MRPS27 – Small ribosomal subunit protein mS27 in Bos taurus [Q32PI8]

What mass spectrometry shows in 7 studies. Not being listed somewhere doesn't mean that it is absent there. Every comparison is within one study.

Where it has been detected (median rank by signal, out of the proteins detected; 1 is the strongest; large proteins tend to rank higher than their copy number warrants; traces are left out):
- MDBK cells (Bos taurus with Caprine alphaherpesvirus 1)	rank 1200 of 3100 (1 study)
- MDBK cells	rank 1200 of 3100 (1 study)
- myoblasts	rank 1700 of 4800 (1 study)
- kidney	rank 1900 of 5200 (1 study)
- granulosa cells	rank 1900 of 4100 (1 study)
- blastocyst	rank 1400 of 2000 (1 study)
- rumen epithelium	rank 1800 of 3000 (1 study)

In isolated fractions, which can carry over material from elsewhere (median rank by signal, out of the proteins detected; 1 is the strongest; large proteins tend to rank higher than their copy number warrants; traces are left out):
- heart, mitochondria	rank 900 of 3500 (1 study)